**ilvC ketol-acid reductoisomerase, Haloferax volcanii**

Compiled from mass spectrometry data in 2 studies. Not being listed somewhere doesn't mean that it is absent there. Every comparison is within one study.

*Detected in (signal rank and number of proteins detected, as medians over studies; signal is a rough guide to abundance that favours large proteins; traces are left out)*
- cultured cells — rank 600 of 2200 (1 study)

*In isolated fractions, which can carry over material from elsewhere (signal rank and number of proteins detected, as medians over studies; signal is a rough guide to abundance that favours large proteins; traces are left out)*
- cultured cells, soluble fraction — rank 58 of 2200 (1 study)
- cultured cells, membranes — rank 120 of 2200 (1 study)